Wfdc15a – WAP four-disulfide core domain protein 15A in Mus musculus

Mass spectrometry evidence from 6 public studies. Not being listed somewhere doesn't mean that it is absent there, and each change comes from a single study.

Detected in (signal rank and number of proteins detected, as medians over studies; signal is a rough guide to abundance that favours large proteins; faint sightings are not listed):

sperm — no. 760 of 4200 (3 studies, 350 to 2400)
testis — no. 3500 of 8400 (1 study)
round spermatids — no. 3100 of 5200 (1 study)

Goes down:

Mov10l1 conditional knockout vs littermate control — testes of adult mice — 3.7-fold (n=5)